## Laminin subunit alpha lam-3 (lam-3) in Caenorhabditis elegans [G5ECE3]

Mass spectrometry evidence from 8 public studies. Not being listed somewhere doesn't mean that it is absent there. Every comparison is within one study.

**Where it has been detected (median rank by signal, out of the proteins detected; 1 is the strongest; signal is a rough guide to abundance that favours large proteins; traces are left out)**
young adult — rank 2000 of 5200 (2 studies, 1900 to 2100)
whole animal — rank 2700 of 6000 (1 study)
whole organism — rank 2800 of 4200 (2 studies, 2000 to 3600)
L4 larva — rank 3800 of 6000 (1 study)

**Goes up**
UV-B (60 mJ/cm2, 6 h) vs mock treatment, in whole L1 larvae of Caenorhabditis elegans (wild type N2): 1.5-fold (n=5)
UV-B (60 mJ/cm2, 6 h) vs mock treatment, in whole L1 larvae of Caenorhabditis elegans lin-52(n771) mutants: 1.6-fold (n=5)
day 6 vs day 0, wild type, in insoluble protein aggregates from Caenorhabditis elegans: 3.6-fold (n=3)